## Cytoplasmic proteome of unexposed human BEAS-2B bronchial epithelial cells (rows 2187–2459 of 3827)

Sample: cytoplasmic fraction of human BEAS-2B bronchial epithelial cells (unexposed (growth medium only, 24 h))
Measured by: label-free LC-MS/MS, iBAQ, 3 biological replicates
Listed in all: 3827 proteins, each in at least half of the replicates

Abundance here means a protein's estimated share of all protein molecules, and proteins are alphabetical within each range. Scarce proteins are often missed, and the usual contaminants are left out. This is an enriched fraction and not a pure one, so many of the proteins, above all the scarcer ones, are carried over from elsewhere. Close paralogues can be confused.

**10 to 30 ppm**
ABHD14B (Putative protein-lysine deacylase ABHD14B): known location: cytoplasm and nucleus; ABI1 (Abl interactor 1): known location: cytoplasm and nucleus; ACTR10 (Actin-related protein 10): known location: cytoplasm and cytoskeleton; ADGRE5 (Adhesion G protein-coupled receptor E5): known location: cell membrane and secreted; ADI1 (Acireductone dioxygenase): known location: cytoplasm and nucleus; AGK (Acylglycerol kinase, mitochondrial): known location: mitochondrion; AIMP2 (Aminoacyl tRNA synthase complex-interacting multifunctional protein 2): known location: cytoplasm and cytosol; ANO10 (Anoctamin-10): known location: cell membrane.
ARHGAP17 (Rho GTPase-activating protein 17): known location: membrane and cytoplasm; ARHGEF2 (Rho guanine nucleotide exchange factor 2): known location: cytoplasm and cytoskeleton; ARIH2 (E3 ubiquitin-protein ligase ARIH2): known location: nucleus and cytoplasm; ARMC1 (Armadillo repeat-containing protein 1): known location: cytoplasm and mitochondrion; ASL (Argininosuccinate lyase); ATG4B (Cysteine protease ATG4B): known location: cytoplasm and cytosol; ATL2 (Atlastin-2): known location: endoplasmic reticulum; ATP6V0A1 (V-type proton ATPase 116 kDa subunit a 1): known location: cytoplasmic vesicle and clathrin-coated vesicle membrane.
BABAM2 (BRISC and BRCA1-A complex member 2): known location: cytoplasm and nucleus; BAG5 (BAG family molecular chaperone regulator 5); BAK1 (Bcl-2 homologous antagonist/killer): known location: mitochondrion; BCAM (Basal cell adhesion molecule): known location: cell membrane; BRD2 (Bromodomain-containing protein 2): known location: nucleus and chromosome; BYSL (Bystin): known location: cytoplasm and nucleus; CALD1 (Caldesmon): known location: cytoplasm and cytoskeleton; CASP7 (Caspase-7): known location: cytoplasm and cytosol.
CAVIN2 (Caveolae-associated protein 2): known location: cytoplasm and cytosol; CAVIN3 (Caveolae-associated protein 3): known location: cytoplasm and membrane; CC2D1A (Coiled-coil and C2 domain-containing protein 1A): known location: cytoplasm and nucleus; CCDC22 (Coiled-coil domain-containing protein 22): known location: endosome and cytoplasm; CCS (Copper chaperone for superoxide dismutase): known location: cytoplasm; CD109 (CD109 antigen): known location: cell membrane; CDC23 (Cell division cycle protein 23 homolog); CHCHD4 (Mitochondrial intermembrane space import and assembly protein 40): known location: mitochondrion.
CHID1 (Chitinase domain-containing protein 1): known location: secreted and lysosome; CIAO2A (Cytosolic iron-sulfur assembly component 2A): known location: cytoplasm; CLASP1 (CLIP-associating protein 1): known location: cytoplasm and cytoskeleton; CLIP1 (CAP-Gly domain-containing linker protein 1): known location: cytoplasm and cytoskeleton; CLN6 (Ceroid-lipofuscinosis neuronal protein 6): known location: endoplasmic reticulum; CLPTM1L (Lipid scramblase CLPTM1L): known location: endoplasmic reticulum; CNOT1 (CCR4-NOT transcription complex subunit 1): known location: cytoplasm and p-body; CNOT7 (CCR4-NOT transcription complex subunit 7): known location: nucleus and cytoplasm.
CNPY3 (Protein canopy homolog 3): known location: endoplasmic reticulum; COMMD10 (COMM domain-containing protein 10): known location: cytoplasm and nucleus; COQ9 (Ubiquinone biosynthesis protein COQ9, mitochondrial): known location: mitochondrion; CPNE2 (Copine-2): known location: cytoplasm and nucleus; CPT2 (Carnitine O-palmitoyltransferase 2, mitochondrial): known location: mitochondrion; CRELD2 (Protein disulfide isomerase CRELD2): known location: endoplasmic reticulum; CTNNBL1 (Beta-catenin-like protein 1): known location: nucleus and cytoplasm; CTPS2 (CTP synthase 2).
CTSL (Procathepsin L): known location: lysosome and apical cell membrane; CUL1 (Cullin-1); DAG1 (Dystroglycan 1): known location: secreted and extracellular space; DARS2 (Aspartate--tRNA ligase, mitochondrial): known location: mitochondrion; DCAF7 (DDB1- and CUL4-associated factor 7): known location: cytoplasm and nucleus; DCBLD2 (Discoidin, CUB and LCCL domain-containing protein 2): known location: membrane; DCTD (Deoxycytidylate deaminase); DCTN5 (Dynactin subunit 5): known location: cytoplasm and cytoskeleton.
DDI2 (Protein DDI1 homolog 2): known location: cytoplasm and cytosol; DEGS1 (Sphingolipid delta(4)-desaturase DES1): known location: mitochondrion and endoplasmic reticulum; DGAT1 (Diacylglycerol O-acyltransferase 1): known location: endoplasmic reticulum; DHX30 (ATP-dependent RNA helicase DHX30): known location: cytoplasm and mitochondrion; DIAPH3 (Protein diaphanous homolog 3): known location: cytoplasm and nucleus; DNAJB12 (DnaJ homolog subfamily B member 12): known location: endoplasmic reticulum and nucleus; DNAJB4 (DnaJ homolog subfamily B member 4): known location: cytoplasm and cell membrane; DNAJC13 (DnaJ homolog subfamily C member 13): known location: early endosome and early endosome membrane.
DNAJC19 (Mitochondrial import inner membrane translocase subunit TIM14): known location: mitochondrion; DNAJC21 (DnaJ homolog subfamily C member 21): known location: cytoplasm and nucleus; DOHH (Deoxyhypusine hydroxylase); DPP9 (Dipeptidyl peptidase 9): known location: cytoplasm and cytosol; EIF2B3 (Translation initiation factor eIF2B subunit gamma): known location: cytoplasm and cytosol; ELP3 (Elongator complex protein 3): known location: cytoplasm and nucleus; EMC7 (Endoplasmic reticulum membrane protein complex subunit 7): known location: endoplasmic reticulum; EOGT (EGF domain-specific O-linked N-acetylglucosamine transferase): known location: endoplasmic reticulum.
EPS15 (Epidermal growth factor receptor substrate 15): known location: cytoplasm and cell membrane; EPS15L1 (Epidermal growth factor receptor substrate 15-like 1): known location: cell membrane and nucleus; ERI1 (3'-5' exoribonuclease 1): known location: cytoplasm and nucleus; F11R (Junctional adhesion molecule A): known location: cell junction and tight junction; FBXO22 (F-box only protein 22): known location: cytoplasm and nucleus; FKBP15 (FK506-binding protein 15): known location: cytoplasm and cell projection; FLAD1 (FAD synthase): known location: mitochondrion and cytoplasm; FMR1 (Fragile X messenger ribonucleoprotein 1): known location: cytoplasm and cytoplasmic ribonucleoprotein granule.
FNBP1L (Formin-binding protein 1-like): known location: cytoplasm and cytoskeleton; GAPVD1 (GTPase-activating protein and VPS9 domain-containing protein 1): known location: membrane and endosome; GCDH (Glutaryl-CoA dehydrogenase, mitochondrial): known location: mitochondrion; GLIPR2 (Golgi-associated plant pathogenesis-related protein 1): known location: Golgi; GLMN (Glomulin); GLTP (Glycolipid transfer protein): known location: cytoplasm; GOLPH3L (Golgi phosphoprotein 3-like): known location: Golgi; GOSR2 (Golgi SNAP receptor complex member 2): known location: Golgi and endoplasmic reticulum.
GRIPAP1 (GRIP1-associated protein 1): known location: early endosome membrane and recycling endosome membrane; GSK3A (Glycogen synthase kinase-3 alpha); GSK3B (Glycogen synthase kinase-3 beta): known location: cytoplasm and nucleus; HDDC3 (Guanosine-3',5'-bis(diphosphate) 3'-pyrophosphohydrolase MESH1); HMCES (Abasic site processing protein HMCES): known location: chromosome; HNRNPA0 (Heterogeneous nuclear ribonucleoprotein A0): known location: nucleus; HNRNPDL (Heterogeneous nuclear ribonucleoprotein D-like): known location: nucleus and cytoplasm; HNRNPH3 (Heterogeneous nuclear ribonucleoprotein H3): known location: nucleus.
HNRNPM (Heterogeneous nuclear ribonucleoprotein M): known location: nucleus and nucleolus; HSBP1 (Heat shock factor-binding protein 1): known location: nucleus; HSPA14 (Heat shock 70 kDa protein 14): known location: cytoplasm and cytosol; IPO8 (Importin-8): known location: cytoplasm and nucleus; ISOC2 (Isochorismatase domain-containing protein 2): known location: cytoplasm and nucleus; ITGA6 (Integrin alpha-6): known location: cell membrane; ITGB5 (Integrin beta-5): known location: cell membrane; IVD (Isovaleryl-CoA dehydrogenase, mitochondrial): known location: mitochondrion.
KDSR (3-ketodihydrosphingosine reductase): known location: endoplasmic reticulum; KHSRP (Far upstream element-binding protein 2): known location: nucleus and cytoplasm; LAMTOR2 (Ragulator complex protein LAMTOR2): known location: late endosome membrane and lysosome; LDAH (Lipid droplet-associated hydrolase): known location: lipid droplet and endoplasmic reticulum; LIN7C (Protein lin-7 homolog C): known location: cell membrane and basolateral cell membrane; LRRIQ1 (Leucine-rich repeat- and IQ domain-containing protein 1); LUZP1 (Leucine zipper protein 1): known location: cytoplasm and cytoskeleton; LXN (Latexin): known location: cytoplasm.
MAIP1 (m-AAA protease-interacting protein 1, mitochondrial): known location: mitochondrion; MAP1S (Microtubule-associated protein 1S): known location: nucleus and cytoplasm; MAPRE2 (Microtubule-associated protein RP/EB family member 2): known location: cytoplasm and cytoskeleton; MARCHF5 (E3 ubiquitin-protein ligase MARCHF5): known location: mitochondrion and endoplasmic reticulum; MEMO1 (Protein MEMO1); MIA3 (Transport and Golgi organization protein 1 homolog): known location: endoplasmic reticulum; MLF2 (Myeloid leukemia factor 2): known location: cytoplasm and nucleus; MPZL1 (Myelin protein zero-like protein 1): known location: membrane.
MRPL10 (Large ribosomal subunit protein uL10m): known location: mitochondrion; MRPL15 (Large ribosomal subunit protein uL15m): known location: mitochondrion; MRPL16 (Large ribosomal subunit protein uL16m): known location: mitochondrion; MRPL27 (Large ribosomal subunit protein bL27m): known location: mitochondrion; MRPL40 (Large ribosomal subunit protein mL40): known location: mitochondrion; MRPS11 (Small ribosomal subunit protein uS11m): known location: mitochondrion; MT-ND1 (NADH-ubiquinone oxidoreductase chain 1): known location: mitochondrion; MT-ND4 (NADH-ubiquinone oxidoreductase chain 4): known location: mitochondrion.
MT-ND5 (NADH-ubiquinone oxidoreductase chain 5): known location: mitochondrion; MTHFD1L (Monofunctional C1-tetrahydrofolate synthase, mitochondrial): known location: mitochondrion; MTREX (Exosome RNA helicase MTR4): known location: nucleus and nucleoplasm; NAGA (Alpha-N-acetylgalactosaminidase): known location: lysosome; NDFIP1 (NEDD4 family-interacting protein 1): known location: endosome membrane and Golgi; NDUFB6 (NADH dehydrogenase [ubiquinone] 1 beta subcomplex subunit 6): known location: mitochondrion; NEDD1 (Protein NEDD1): known location: cytoplasm and cytoskeleton; NEK9 (Serine/threonine-protein kinase Nek9): known location: cytoplasm and nucleus.
NFS1 (Cysteine desulfurase): known location: mitochondrion and cytoplasm; NIPSNAP3A (Protein NipSnap homolog 3A): known location: cytoplasm and cytosol; NOSIP (Nitric oxide synthase-interacting protein): known location: cytoplasm and nucleus; NPTN (Neuroplastin): known location: cell membrane and postsynaptic density; NT5C (5'(3')-deoxyribonucleotidase, cytosolic type): known location: cytoplasm; NUDT2 (Bis(5'-nucleosyl)-tetraphosphatase [asymmetrical]); NUP37 (Nucleoporin Nup37): known location: chromosome and centromere; NUP50 (Nuclear pore complex protein Nup50): known location: nucleus and nuclear pore complex.
NUP62 (Nuclear pore glycoprotein p62): known location: nucleus and nuclear pore complex; OGFOD1 (Prolyl 3-hydroxylase OGFOD1): known location: cytoplasm and nucleus; OPTN (Optineurin): known location: cytoplasm and perinuclear region; OSBPL9 (Oxysterol-binding protein-related protein 9): known location: late endosome membrane and Golgi; PAF1 (RNA polymerase II-associated factor 1 homolog): known location: nucleus; PALS2 (Protein PALS2): known location: membrane; PCDHB12 (Protocadherin beta-12): known location: cell membrane; PDHX (Pyruvate dehydrogenase protein X component, mitochondrial): known location: mitochondrion.
PDXDC1 (Pyridoxal-dependent decarboxylase domain-containing protein 1); PGLS (6-phosphogluconolactonase): known location: cytoplasm; PHF8 (Histone lysine demethylase PHF8): known location: nucleus and nucleolus; PIK3C3 (Phosphatidylinositol 3-kinase catalytic subunit type 3): known location: midbody and late endosome; PIP4K2C (Phosphatidylinositol 5-phosphate 4-kinase type-2 gamma): known location: endoplasmic reticulum and cytoplasm; PLCB3 (1-phosphatidylinositol 4,5-bisphosphate phosphodiesterase beta-3): known location: cytoplasm and membrane; PLEKHA2 (Pleckstrin homology domain-containing family A member 2): known location: cytoplasm and cell membrane; PLGRKT (Plasminogen receptor (KT)): known location: cell membrane.
PLS1 (Plastin-1): known location: cytoplasm and cell projection; POGLUT2 (Protein O-glucosyltransferase 2): known location: endoplasmic reticulum; POLA1 (DNA polymerase alpha catalytic subunit): known location: nucleus and cytoplasm; POLA2 (DNA polymerase alpha subunit B): known location: nucleus; POLR2D (DNA-directed RNA polymerase II subunit RPB4): known location: nucleus; POTEE/POTEF/POTEI (POTE ankyrin domain family member E); PPP1R13L (RelA-associated inhibitor): known location: cytoplasm and nucleus; PPP1R2B/PPP1R2 (Protein phosphatase inhibitor 2 family member B).
PREB (Guanine nucleotide-exchange factor SEC12): known location: endoplasmic reticulum and nucleus; PRKAB1 (5'-AMP-activated protein kinase subunit beta-1); PRKCI (Protein kinase C iota type): known location: cytoplasm and membrane; PRKRA (Interferon-inducible double-stranded RNA-dependent protein kinase activator A): known location: cytoplasm and perinuclear region; PROSER2 (Proline and serine-rich protein 2); PRPF4 (U4/U6 small nuclear ribonucleoprotein Prp4): known location: nucleus; PRPS1 (Ribose-phosphate pyrophosphokinase 1); PRPSAP2 (Phosphoribosyl pyrophosphate synthase-associated protein 2).
PRXL2A (Peroxiredoxin-like 2A): known location: cytoplasm and secreted; PSAP (Prosaposin): known location: lysosome and secreted; PSEN1 (Presenilin-1): known location: endoplasmic reticulum and Golgi; PTGFRN (Prostaglandin F2 receptor negative regulator): known location: endoplasmic reticulum and Golgi; PTK2 (Focal adhesion kinase 1): known location: cell junction and focal adhesion; PTPN12 (Tyrosine-protein phosphatase non-receptor type 12): known location: cytoplasm and cell junction; PTPN2 (Tyrosine-protein phosphatase non-receptor type 2): known location: endoplasmic reticulum and nucleus; PUDP (Pseudouridine-5'-phosphatase).
PURB (Transcriptional regulator protein Pur-beta): known location: nucleus; PVR (Poliovirus receptor): known location: cell membrane and secreted; QNG1 (Queuosine 5'-phosphate N-glycosylase/hydrolase); QPCTL (Glutaminyl-peptide cyclotransferase-like protein): known location: Golgi; RAB22A (Ras-related protein Rab-22A): known location: endosome membrane and cell membrane; RAB3GAP1 (Rab3 GTPase-activating protein catalytic subunit): known location: cytoplasm and endoplasmic reticulum; RAB3GAP2 (Rab3 GTPase-activating protein non-catalytic subunit): known location: cytoplasm and endoplasmic reticulum; RAB8B (Ras-related protein Rab-8B): known location: cell membrane and cytoplasmic vesicle.
RABEP1 (Rab GTPase-binding effector protein 1): known location: cytoplasm and early endosome; RABGGTA (Geranylgeranyl transferase type-2 subunit alpha); RABL6 (Rab-like protein 6): known location: cytoplasm and nucleus; RB1CC1 (RB1-inducible coiled-coil protein 1): known location: nucleus and cytoplasm; RFC5 (Replication factor C subunit 5): known location: nucleus; RIOK2 (Serine/threonine-protein kinase RIO2): known location: cytoplasm; RNMT (mRNA cap guanine-N(7) methyltransferase): known location: nucleus; ROCK1 (Rho-associated protein kinase 1): known location: cytoplasm and cytoskeleton.
RPP30 (Ribonuclease P protein subunit p30): known location: nucleus and nucleolus; RPS6KA3 (Ribosomal protein S6 kinase alpha-3): known location: nucleus and cytoplasm; RRAGA/RRAGB (Ras-related GTP-binding protein A): known location: cytoplasm and nucleus; RRAGC/RRAGD (Ras-related GTP-binding protein C): known location: cytoplasm and nucleus; RTF2 (Replication termination factor 2): known location: chromosome; SCP2 (Sterol carrier protein 2): known location: peroxisome and cytoplasm; SDF2L1 (Stromal cell-derived factor 2-like protein 1): known location: endoplasmic reticulum; SECTM1 (Secreted and transmembrane protein 1): known location: cell membrane and secreted.
SEH1L (Nucleoporin SEH1): known location: chromosome and centromere; SEL1L (Protein sel-1 homolog 1): known location: endoplasmic reticulum; SEPTIN10 (Septin-10): known location: cytoplasm and cytoskeleton; SGPL1 (Sphingosine-1-phosphate lyase 1): known location: endoplasmic reticulum; SHTN1 (Shootin-1): known location: perikaryon and cell projection; SKIC2 (Superkiller complex protein 2): known location: nucleus and cytoplasm; SLBP (Histone RNA hairpin-binding protein): known location: cytoplasm and nucleus; SLC25A18/SLC25A22 (Mitochondrial glutamate carrier 2): known location: mitochondrion.
SLC30A7 (Zinc transporter 7): known location: Golgi and cytoplasmic vesicle; SLC35B1 (Solute carrier family 35 member B1): known location: endoplasmic reticulum; SLC37A4 (Glucose-6-phosphate exchanger SLC37A4): known location: endoplasmic reticulum; SLC7A1 (High affinity cationic amino acid transporter 1): known location: cell membrane; SLFN11 (Schlafen family member 11): known location: nucleus and chromosome; SMDT1 (Essential MCU regulator, mitochondrial): known location: mitochondrion; SMG9 (Nonsense-mediated mRNA decay factor SMG9); SNRPA (U1 small nuclear ribonucleoprotein A): known location: nucleus.
SNTB2 (Beta-2-syntrophin): known location: membrane and cytoplasmic vesicle; SNX27 (Sorting nexin-27): known location: early endosome membrane and cytoplasm; SNX9 (Sorting nexin-9): known location: cytoplasmic vesicle membrane and cell membrane; SPAG7 (Sperm-associated antigen 7): known location: nucleus; SPC25 (Kinetochore protein Spc25): known location: nucleus and chromosome; SPG21 (Maspardin): known location: cytoplasm and cytosol; SPRYD7 (SPRY domain-containing protein 7); SRI (Sorcin): known location: cytoplasm and sarcoplasmic reticulum membrane.
SRRM1 (Serine/arginine repetitive matrix protein 1): known location: nucleus; SSU72 (RNA polymerase II subunit A C-terminal domain phosphatase SSU72): known location: nucleus and cytoplasm; STING1 (Stimulator of interferon genes protein): known location: endoplasmic reticulum and cytoplasm; STK26 (Serine/threonine-protein kinase 26): known location: cytoplasm and Golgi; STRN (Striatin): known location: cytoplasm and membrane; STRN3 (Striatin-3): known location: cytoplasm and membrane; STXBP1 (Syntaxin-binding protein 1): known location: cytoplasm and cytosol; SULT1E1 (Sulfotransferase 1E1): known location: cytoplasm and cytosol.
TACC1 (Transforming acidic coiled-coil-containing protein 1): known location: cytoplasm and nucleus; TACO1 (Translational activator of cytochrome c oxidase 1): known location: mitochondrion; TAPBP (Tapasin): known location: endoplasmic reticulum; TBC1D2 (TBC1 domain family member 2A): known location: cytoplasm and cytoplasmic vesicle; TJP1 (Tight junction protein 1): known location: cell membrane and cell junction; TJP2 (Tight junction protein 2): known location: cell junction and adherens junction; TMED1 (Transmembrane emp24 domain-containing protein 1): known location: cell membrane and endoplasmic reticulum; TMEM115 (Transmembrane protein 115): known location: Golgi.
TMEM161A (Transmembrane protein 161A): known location: membrane; TMX4 (Thioredoxin-related transmembrane protein 4): known location: nucleus and endoplasmic reticulum; TNFAIP2 (Tumor necrosis factor alpha-induced protein 2); TOM1L1 (TOM1-like protein 1): known location: Golgi and endosome membrane; TOR1A (Torsin-1A): known location: endoplasmic reticulum and nucleus; TOR1AIP2 (Torsin-1A-interacting protein 2): known location: endoplasmic reticulum and nucleus; TP53BP2 (Apoptosis-stimulating of p53 protein 2): known location: cytoplasm and perinuclear region; TRIP6 (Thyroid receptor-interacting protein 6): known location: cytoplasm and cytoskeleton.
TRMT5 (tRNA (guanine(37)-N(1))-methyltransferase): known location: mitochondrion and nucleus; TSPAN6 (Tetraspanin-6): known location: membrane; TTC4 (Tetratricopeptide repeat protein 4): known location: nucleus and nucleoplasm; TUT1 (Speckle targeted PIP5K1A-regulated poly(A) polymerase): known location: nucleus and nucleolus; UBE3A (Ubiquitin-protein ligase E3A): known location: cytoplasm and nucleus; UBR4 (E3 ubiquitin-protein ligase UBR4): known location: cytoplasm and cytoskeleton; UFSP2 (Ufm1-specific protease 2): known location: endoplasmic reticulum and cytoplasm; USP15 (Ubiquitin carboxyl-terminal hydrolase 15): known location: cytoplasm and nucleus.
USP39 (Ubiquitin carboxyl-terminal hydrolase 39): known location: nucleus; VPS28 (Vacuolar protein sorting-associated protein 28 homolog): known location: cell membrane and late endosome membrane; VPS35L (VPS35 endosomal protein-sorting factor-like): known location: membrane and endosome; WBP11 (WW domain-binding protein 11): known location: nucleus and cytoplasm; WDR4 (tRNA (guanine-N(7)-)-methyltransferase non-catalytic subunit WDR4): known location: nucleus and chromosome; WDR45B (WD repeat domain phosphoinositide-interacting protein 3): known location: preautophagosomal structure and lysosome; YTHDF1 (YTH domain-containing family protein 1): known location: cytoplasm and p-body; ZNF207 (BUB3-interacting and GLEBS motif-containing protein ZNF207): known location: nucleus and chromosome.
ZWILCH (Protein zwilch homolog): known location: chromosome and centromere.